**Kryptolebias marmoratus vitellogenin-1-like (XP_017262455.1)**

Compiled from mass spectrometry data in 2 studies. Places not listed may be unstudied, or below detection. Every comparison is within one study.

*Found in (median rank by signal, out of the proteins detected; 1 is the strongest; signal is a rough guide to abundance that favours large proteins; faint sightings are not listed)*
- gonad — no. 3 of 370 (1 study)
- liver — no. 140 of 800 (1 study)
- forebrain — no. 320 of 1200 (1 study)
- brain — no. 350 of 810 (1 study)